Isocitrate dehydrogenase (IDH2), Canis lupus

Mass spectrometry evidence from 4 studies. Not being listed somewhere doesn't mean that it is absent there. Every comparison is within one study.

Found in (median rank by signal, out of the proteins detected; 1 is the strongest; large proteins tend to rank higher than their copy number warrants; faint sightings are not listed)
- SI-6 cells (Canis lupus familiaris with Influenza A virus) [no. 87 of 1300 (1 study)]
- MDCK cells (Canis lupus familiaris with Influenza A virus) [no. 100 of 1300 (1 study)]
- mammary tumor [no. 370 of 2000 (1 study)]
- endothelial colony-forming cells [no. 920 of 7200 (1 study)]

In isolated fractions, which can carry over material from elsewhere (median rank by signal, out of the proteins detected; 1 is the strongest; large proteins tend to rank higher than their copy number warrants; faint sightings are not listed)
- distal colon, mucus [no. 320 of 3600 (1 study)]
- ileum, mucus [no. 320 of 3100 (1 study)]
- cecum, mucus [no. 310 of 2700 (1 study)]
- duodenum, mucus [no. 350 of 3300 (1 study)]
- proximal colon, mucus [no. 340 of 3200 (1 study)]
- jejunum, mucus [no. 360 of 3500 (1 study)]